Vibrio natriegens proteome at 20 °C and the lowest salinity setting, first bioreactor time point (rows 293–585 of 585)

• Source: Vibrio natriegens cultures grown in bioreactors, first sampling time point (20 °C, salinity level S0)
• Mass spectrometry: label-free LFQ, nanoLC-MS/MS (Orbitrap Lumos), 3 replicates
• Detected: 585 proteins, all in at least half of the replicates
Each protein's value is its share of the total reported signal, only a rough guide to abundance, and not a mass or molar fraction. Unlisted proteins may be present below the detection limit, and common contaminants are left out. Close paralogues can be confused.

tyrS (Tyrosine--tRNA ligase): 500 ppm; BA894_02310 (Lipoprotein): 500 ppm; BA894_03280 (Iron-sulfur cluster assembly scaffold protein IscU): 500 ppm; hisD (Histidinol dehydrogenase): 490 ppm; purR (HTH-type transcriptional repressor PurR): 490 ppm; bamC (Outer membrane protein assembly factor BamC): 480 ppm; metK (S-adenosylmethionine synthase): 480 ppm; gyrB (DNA gyrase subunit B): 480 ppm.
BA894_19210 (Uncharacterized protein): 480 ppm; rpiA (Ribose-5-phosphate isomerase A): 460 ppm; hisA (1-(5-phosphoribosyl)-5-[(5-phosphoribosylamino)methylideneamino] imidazole-4-carboxamide isomerase): 460 ppm; BA894_12760 (Peptidase M16): 460 ppm; grpE (Protein GrpE): 450 ppm; BA894_02820 (Thiol:disulfide interchange protein): 450 ppm; cysS (Cysteine--tRNA ligase): 450 ppm; BA894_13610 (Rod shape-determining protein): 450 ppm.
BA894_04960 (Colicin I receptor): 450 ppm; upp (Uracil phosphoribosyltransferase): 440 ppm; sspA (Stringent starvation protein A): 440 ppm; thrB (Homoserine kinase): 440 ppm; proQ (RNA chaperone ProQ): 440 ppm; BA894_02690 (Glutamate synthase): 440 ppm; BA894_06695 (Thioredoxin reductase): 440 ppm; BA894_18940 (UPF0319 protein BA894_18940): 440 ppm.
BA894_06200 (DNA-binding protein): 430 ppm; BA894_10760 (Amino acid ABC transporter substrate-binding protein): 430 ppm; BA894_04565 (Flavodoxin): 430 ppm; BA894_20345 (Peptidase M23): 420 ppm, found in 2 of 3; fmt (Methionyl-tRNA formyltransferase): 420 ppm; argS (Arginine--tRNA ligase): 420 ppm; thiM (Hydroxyethylthiazole kinase): 420 ppm; BA894_13425 (Ornithine carbamoyltransferase): 420 ppm.
tpiA (Triosephosphate isomerase): 420 ppm; BA894_02850 (Aldo/keto reductase): 410 ppm; BA894_02060 (Thiamine ABC transporter substrate binding subunit): 410 ppm, found in 2 of 3; BA894_06415 (Cystathionine beta-lyase): 410 ppm; BA894_09540 (Carboxynorspermidine/carboxyspermidine decarboxylase): 410 ppm; hisB (Histidine biosynthesis bifunctional protein HisB): 410 ppm; map (Methionine aminopeptidase): 410 ppm, found in 2 of 3; rimK (Probable alpha-L-glutamate ligase): 410 ppm, found in 2 of 3.
BA894_08485 (Uncharacterized protein): 410 ppm; lon (Lon protease): 410 ppm; BA894_05435 (Histidine triad nucleotide-binding protein): 410 ppm; secA (Protein translocase subunit SecA): 400 ppm; BA894_05085 (Peptidylprolyl isomerase): 400 ppm; aroC (Chorismate synthase): 400 ppm; BA894_10885 (Nucleoid-associated protein BA894_10885): 400 ppm; clpX (ATP-dependent Clp protease ATP-binding subunit ClpX): 390 ppm.
infA (Translation initiation factor IF-1): 390 ppm; BA894_14005 (Malate dehydrogenase): 390 ppm; BA894_03245 (Preprotein translocase subunit YajC): 390 ppm; BA894_12630 (Carbonic anhydrase): 390 ppm; BA894_06080 (Leucine-responsive transcriptional regulator): 380 ppm; ihfA (Integration host factor subunit alpha): 380 ppm; pyrF (Orotidine 5-phosphate decarboxylase): 380 ppm; BA894_15140 (Heme biosynthesis operon protein HemX): 380 ppm.
ftsZ (Cell division protein FtsZ): 380 ppm; hscA (Chaperone protein HscA homolog): 370 ppm; proA (Gamma-glutamyl phosphate reductase): 370 ppm; ribH (6,7-dimethyl-8-ribityllumazine synthase): 370 ppm; BA894_13455 (BolA family transcriptional regulator): 370 ppm; BA894_02230 (Acetolactate synthase small subunit): 370 ppm; BA894_02215 (Transcriptional regulator LeuO): 360 ppm; purU (Formyltetrahydrofolate deformylase): 350 ppm.
glyQ (Glycine--tRNA ligase alpha subunit): 350 ppm; ndk (Nucleoside diphosphate kinase): 340 ppm; BA894_10730 (Ferrichrome-iron receptor): 340 ppm; BA894_14200 (Protein HflC): 340 ppm; pyrC (Dihydroorotase): 340 ppm; BA894_22570 (NAD(P) transhydrogenase subunit beta): 340 ppm; BA894_09955 (YciK family oxidoreductase): 340 ppm; BA894_02725 (Two-component system response regulator ArcA): 330 ppm.
pheS (Phenylalanine--tRNA ligase alpha subunit): 330 ppm; pyrE (Orotate phosphoribosyltransferase): 330 ppm; BA894_08420 (Diaminobutyrate--2-oxoglutarate transaminase): 330 ppm, found in 2 of 3; metAS (Homoserine O-succinyltransferase): 330 ppm; hfq (RNA-binding protein Hfq): 330 ppm; BA894_00625 (Delta-aminolevulinic acid dehydratase): 330 ppm; argD (Acetylornithine aminotransferase): 330 ppm; pyrB (Aspartate carbamoyltransferase): 330 ppm.
polA (DNA polymerase I): 320 ppm; efp (Elongation factor P): 320 ppm; BA894_17760 (Aminopyrimidine aminohydrolase): 320 ppm; BA894_14335 (Rhodanese-like domain-containing protein): 320 ppm; BA894_13855 (Replicative DNA helicase): 320 ppm; BA894_09325 (Fumarate hydratase class I): 310 ppm; BA894_04585 (Phosphoglucomutase, alpha-D-glucose phosphate-specific): 310 ppm; ubiE (Ubiquinone/menaquinone biosynthesis C-methyltransferase UbiE): 310 ppm.
rhlB (ATP-dependent RNA helicase RhlB): 310 ppm, found in 2 of 3; BA894_17000 (Phosphoenolpyruvate synthase): 300 ppm; BA894_15505 (Thiol:disulfide interchange protein): 300 ppm; BA894_08075 (Free methionine-(R)-sulfoxide reductase): 300 ppm; hslU (ATP-dependent protease ATPase subunit HslU): 300 ppm; BA894_17620 (Flagellar motor protein MotA): 300 ppm; BA894_18135 (Probable transcriptional regulatory protein BA894_18135): 300 ppm; gshA (Glutamate--cysteine ligase): 300 ppm.
glgC (Glucose-1-phosphate adenylyltransferase): 300 ppm; ppa (Inorganic pyrophosphatase): 290 ppm; trmB (tRNA (guanine-N(7)-)-methyltransferase): 290 ppm; BA894_06780 (Uncharacterized protein): 290 ppm; BA894_22560 (DNA-binding response regulator): 280 ppm; mtnN (5-methylthioadenosine/S-adenosylhomocysteine nucleosidase): 280 ppm; BA894_06340 (Manganese-dependent inorganic pyrophosphatase): 270 ppm; BA894_02225 (Acetolactate synthase): 270 ppm.
trpS (Tryptophan--tRNA ligase): 270 ppm; rpoD (RNA polymerase sigma factor RpoD): 270 ppm; lamB (Maltoporin): 270 ppm; ispH (4-hydroxy-3-methylbut-2-enyl diphosphate reductase): 260 ppm; BA894_09550 (Aminotransferase class III): 260 ppm; BA894_13935 (Penicillin-sensitive transpeptidase): 260 ppm; BA894_22370 (Alkylphosphonate utilization protein): 260 ppm; BA894_07765 (ABC-F family ATPase): 250 ppm, found in 2 of 3.
metN (Methionine import ATP-binding protein MetN): 250 ppm, found in 2 of 3; BA894_00760 (Type II secretion system protein GspD): 250 ppm; BA894_15685 (Acetolactate synthase): 250 ppm; BA894_11300 (Flagellin): 250 ppm; BA894_05475 (Uncharacterized protein): 250 ppm; BA894_07580 (Molecular chaperone DnaK): 240 ppm; seqA (Negative modulator of initiation of replication): 230 ppm; rpsN (30S ribosomal protein S14): 230 ppm, found in 2 of 3.
purK (N5-carboxyaminoimidazole ribonucleotide synthase): 230 ppm; BA894_09600 (Elongation factor P-like protein): 230 ppm, found in 2 of 3; dapE (Succinyl-diaminopimelate desuccinylase): 230 ppm; BA894_02340 (Glutamyl-tRNA amidotransferase): 230 ppm; htpG (Chaperone protein HtpG): 230 ppm; metG (Methionine--tRNA ligase): 230 ppm; BA894_02510 (Cytochrome C): 230 ppm; astD (N-succinylglutamate 5-semialdehyde dehydrogenase): 220 ppm.
BA894_07925 (Cytochrome c oxidase, cbb3-type subunit II): 220 ppm; pyrD (Dihydroorotate dehydrogenase (quinone)): 220 ppm; folE (GTP cyclohydrolase 1): 220 ppm; BA894_14075 (Peptidyl-prolyl cis-trans isomerase): 220 ppm, found in 2 of 3; BA894_17625 (Uncharacterized protein): 210 ppm; zipA (Cell division protein ZipA): 210 ppm; kdsA (2-dehydro-3-deoxyphosphooctonate aldolase): 210 ppm; BA894_04630 (Succinate dehydrogenase iron-sulfur subunit): 210 ppm.
BA894_05195 (Aminotransferase): 210 ppm; folD (Bifunctional protein FolD): 200 ppm; hisF (Imidazole glycerol phosphate synthase subunit HisF): 200 ppm; BA894_13195 (dITP/XTP pyrophosphatase): 200 ppm; rbfA (Ribosome-binding factor A): 200 ppm; rnb (Exoribonuclease 2): 200 ppm; BA894_05680 (ATP-dependent Clp protease ATP-binding subunit ClpA): 190 ppm; BA894_08135 (Amino acid ABC transporter substrate-binding protein): 190 ppm.
BA894_19215 (RNA helicase): 190 ppm; BA894_07915 (Cbb3-type cytochrome c oxidase subunit): 190 ppm; lepA (Elongation factor 4): 180 ppm; BA894_00280 (Glutathione-disulfide reductase): 180 ppm; BA894_03615 (Uncharacterized protein): 180 ppm; BA894_09915 (Diguanylate cyclase): 180 ppm; srmB (ATP-dependent RNA helicase SrmB): 180 ppm, found in 2 of 3; trpF (Multifunctional fusion protein): 180 ppm.
BA894_04940 (Isochorismatase): 180 ppm, found in 2 of 3; secD (Protein translocase subunit SecD): 170 ppm; BA894_05405 (Uncharacterized protein): 170 ppm; lpxA (Acyl-[acyl-carrier-protein]--UDP-N-acetylglucosamine O-acyltransferase): 170 ppm; BA894_17735 (Peptidase C69): 170 ppm, found in 2 of 3; BA894_16275 (Transketolase): 170 ppm; BA894_08410 (Aspartate kinase): 170 ppm, found in 2 of 3; BA894_15180 (NAD(P)H-flavin reductase): 170 ppm.
bioB (Biotin synthase): 170 ppm; pyrI (Aspartate carbamoyltransferase regulatory chain): 170 ppm, found in 2 of 3; greA (Transcription elongation factor GreA): 160 ppm, found in 2 of 3; BA894_10995 (Uncharacterized protein): 160 ppm, found in 2 of 3; BA894_13675 (Pilus (MSHA type) biogenesis protein MshL): 160 ppm; dksA (RNA polymerase-binding transcription factor DksA): 160 ppm, found in 2 of 3; BA894_09635 (Anthranilate synthase component 1): 160 ppm; tatA (Sec-independent protein translocase protein TatA): 160 ppm.
miaB (tRNA-2-methylthio-N(6)-dimethylallyladenosine synthase): 160 ppm; BA894_07365 (Aminotransferase V): 160 ppm; BA894_23380 (ABC transporter substrate-binding protein): 160 ppm, found in 2 of 3; BA894_17340 (Uncharacterized protein): 160 ppm, found in 2 of 3; BA894_10255 (Molybdenum cofactor biosynthesis protein B): 150 ppm, found in 2 of 3; cmk (Cytidylate kinase): 150 ppm; kdsB (3-deoxy-manno-octulosonate cytidylyltransferase): 150 ppm; BA894_05900 (Peptidoglycan-associated lipoprotein): 150 ppm.
BA894_11310 (Deferrochelatase): 150 ppm, found in 2 of 3; prfC (Peptide chain release factor 3): 150 ppm; BA894_17730 (Zn-dependent protease): 150 ppm; tldD (Metalloprotease TldD): 150 ppm; BA894_08055 (Aminopeptidase N): 150 ppm; BA894_00080 (Quinone oxidoreductase): 150 ppm; proC (Pyrroline-5-carboxylate reductase): 150 ppm; fis (DNA-binding protein Fis): 150 ppm.
BA894_10790 (Nitroreductase): 150 ppm; panC (Pantothenate synthetase): 150 ppm, found in 2 of 3; crl (Sigma factor-binding protein Crl): 140 ppm; BA894_16485 (UPF0265 protein BA894_16485): 140 ppm; BA894_23150 (Nucleoside diphosphate kinase regulator): 140 ppm; rpsO (30S ribosomal protein S15): 140 ppm; ispG (4-hydroxy-3-methylbut-2-en-1-yl diphosphate synthase (flavodoxin)): 140 ppm; BA894_09495 (Ribonucleoside-diphosphate reductase): 140 ppm, found in 2 of 3.
BA894_13480 (ABC transporter ATP-binding protein): 140 ppm, found in 2 of 3; BA894_18435 (Ligand-gated channel): 140 ppm; BA894_09435 (Uncharacterized protein): 140 ppm, found in 2 of 3; thiG (Thiazole synthase): 140 ppm; topA (DNA topoisomerase 1): 140 ppm; BA894_17910 (DNA-binding transcriptional regulator KdgR): 130 ppm; panB (3-methyl-2-oxobutanoate hydroxymethyltransferase): 130 ppm; BA894_11900 (Uncharacterized protein): 130 ppm.
BA894_11295 (Flagellin): 130 ppm, found in 2 of 3; BA894_04925 (Uncharacterized protein): 130 ppm; BA894_09465 (Iron-regulated protein A): 130 ppm, found in 2 of 3; glmM (Phosphoglucosamine mutase): 130 ppm; BA894_10220 (Oligopeptide ABC transporter ATP-binding protein OppD): 120 ppm, found in 2 of 3; BA894_13465 (Toluene tolerance protein): 120 ppm; BA894_08440 (Glycine betaine ABC transporter substrate-binding protein): 120 ppm; BA894_14115 (Phosphoribulokinase): 120 ppm.
nagB (Glucosamine-6-phosphate deaminase): 120 ppm, found in 2 of 3; hldD (ADP-L-glycero-D-manno-heptose-6-epimerase): 120 ppm, found in 2 of 3; BA894_10110 (Cob(I)yrinic acid a,c-diamide adenosyltransferase): 120 ppm, found in 2 of 3; guaC (GMP reductase): 110 ppm; BA894_04930 (Isochorismate synthase): 110 ppm; BA894_12995 (Anti-sigma-E factor RseA): 110 ppm; BA894_19270 (AAA family ATPase): 110 ppm, found in 2 of 3; slyX (Protein SlyX homolog): 110 ppm, found in 2 of 3.
BA894_09620 (Threonylcarbamoyl-AMP synthase): 110 ppm, found in 2 of 3; BA894_11125 (Chemotaxis protein CheW): 110 ppm; BA894_09740 (UPF0313 protein BA894_09740): 110 ppm, found in 2 of 3; glnS (Glutamine--tRNA ligase): 110 ppm, found in 2 of 3; BA894_15075 (Sugar/pyridoxal phosphate phosphatase YigL): 110 ppm; BA894_12635 (Hypoxanthine phosphoribosyltransferase): 110 ppm, found in 2 of 3; thiE (Thiamine phosphate synthase): 110 ppm, found in 2 of 3; grcA (Autonomous glycyl radical cofactor): 100 ppm.
rnr (Ribonuclease R): 100 ppm, found in 2 of 3; smpB (SsrA-binding protein): 100 ppm, found in 2 of 3; BA894_23715 (Ribosome biogenesis GTPase A): 100 ppm; thiI (tRNA sulfurtransferase): 99 ppm, found in 2 of 3; BA894_17665 (Uncharacterized protein): 98 ppm; BA894_09470 (Thiol oxidoreductase): 95 ppm, found in 2 of 3; def (Peptide deformylase): 95 ppm; yihI (Der GTPase-activating protein YihI): 94 ppm.
BA894_08120 (UPF0234 protein BA894_08120): 93 ppm; proB (Glutamate 5-kinase): 91 ppm; ffh (Signal recognition particle protein): 90 ppm, found in 2 of 3; ribA (GTP cyclohydrolase-2): 90 ppm; BA894_05310 (Lipo-like protein): 88 ppm, found in 2 of 3; mnmG (tRNA uridine 5-carboxymethylaminomethyl modification enzyme MnmG): 86 ppm; parC (DNA topoisomerase 4 subunit A): 85 ppm, found in 2 of 3; BA894_09545 (Saccharopine dehydrogenase): 84 ppm, found in 2 of 3.
BA894_18890 (Nitroreductase A): 84 ppm; BA894_03020 (Chorismate mutase): 84 ppm, found in 2 of 3; gshB (Glutathione synthetase): 83 ppm, found in 2 of 3; BA894_18375 (Glutathione peroxidase): 82 ppm, found in 2 of 3; uvrA (UvrABC system protein A): 80 ppm, found in 2 of 3; lpxD (UDP-3-O-acylglucosamine N-acyltransferase): 80 ppm, found in 2 of 3; BA894_11550 (Uncharacterized protein): 79 ppm, found in 2 of 3; BA894_17950 (HAD family hydrolase): 77 ppm, found in 2 of 3.
rlmB (23S rRNA (guanosine-2-O-)-methyltransferase RlmB): 76 ppm, found in 2 of 3; BA894_18175 (Chromosome partitioning protein ParB): 76 ppm, found in 2 of 3; BA894_11075 (C-type cytochrome biogenesis protein CcmI): 76 ppm, found in 2 of 3; BA894_22635 (Aromatic amino acid aminotransferase): 75 ppm; surE (5-nucleotidase SurE): 73 ppm, found in 2 of 3; BA894_19380 (2-hydroxy-3-oxopropionate reductase): 72 ppm, found in 2 of 3; BA894_19950 (Transcriptional regulator): 71 ppm, found in 2 of 3; truD (tRNA pseudouridine synthase D): 69 ppm.
ftsA (Cell division protein FtsA): 69 ppm; dnaA (Chromosomal replication initiator protein DnaA): 68 ppm, found in 2 of 3; mnmA (tRNA-specific 2-thiouridylase MnmA): 67 ppm; BA894_20560 (SAM-dependent methyltransferase): 66 ppm; BA894_06615 (Glutaredoxin): 66 ppm, found in 2 of 3; glgA (Glycogen synthase): 66 ppm, found in 2 of 3; BA894_02105 (Octaprenyl diphosphate synthase): 65 ppm, found in 2 of 3; BA894_10005 (PTS glucose transporter subunit IIBC): 65 ppm, found in 2 of 3.
BA894_00035 (Valine--pyruvate transaminase): 63 ppm, found in 2 of 3; BA894_02395 (Arylsulfatase): 63 ppm, found in 2 of 3; BA894_16670 (Glutathione-dependent disulfide-bond oxidoreductase): 63 ppm, found in 2 of 3; BA894_08065 (C-terminal processing peptidase): 62 ppm, found in 2 of 3; BA894_06625 (Transcriptional regulator HexR): 60 ppm, found in 2 of 3; glgB (1,4-alpha-glucan branching enzyme GlgB): 60 ppm, found in 2 of 3; aroE (Shikimate dehydrogenase (NADP(+))): 59 ppm, found in 2 of 3; BA894_12975 (Signal peptidase I): 59 ppm, found in 2 of 3.
BA894_00010 (DNA polymerase III subunit beta): 58 ppm, found in 2 of 3; BA894_03410 (Sodium:alanine symporter): 58 ppm, found in 2 of 3; BA894_02840 (Sigma-54-dependent Fis family transcriptional regulator): 56 ppm; BA894_13510 (RNA polymerase sigma-54 factor): 55 ppm, found in 2 of 3; BA894_05650 (Porin): 55 ppm, found in 2 of 3; rlmI (Ribosomal RNA large subunit methyltransferase I): 55 ppm, found in 2 of 3; BA894_20620 (RNA helicase): 52 ppm, found in 2 of 3; BA894_08005 (Endopeptidase La): 51 ppm, found in 2 of 3.
hemE (Uroporphyrinogen decarboxylase): 51 ppm, found in 2 of 3; BA894_02475 (Periplasmic serine endoprotease DegP-like): 48 ppm; BA894_04525 (Transcriptional regulator): 45 ppm, found in 2 of 3; BA894_03025 (Ribosomal subunit interface protein): 44 ppm, found in 2 of 3; dnaJ (Chaperone protein DnaJ): 42 ppm, found in 2 of 3; msrA (Peptide methionine sulfoxide reductase MsrA): 41 ppm, found in 2 of 3; BA894_20465 (NrdH-redoxin): 41 ppm, found in 2 of 3; BA894_05585 (Histidine/lysine/arginine/ornithine ABC transporter ATP-binding protein): 40 ppm, found in 2 of 3.
BA894_16235 (Molybdopterin molybdenumtransferase MoeA): 36 ppm, found in 2 of 3; lptE (LPS-assembly lipoprotein LptE): 33 ppm, found in 2 of 3; BA894_20450 (Peptidyl-prolyl cis-trans isomerase): 32 ppm, found in 2 of 3; BA894_14230 (N-acetylmuramoyl-L-alanine amidase): 27 ppm, found in 2 of 3; BA894_15305 (X-Pro aminopeptidase): 13 ppm, found in 2 of 3.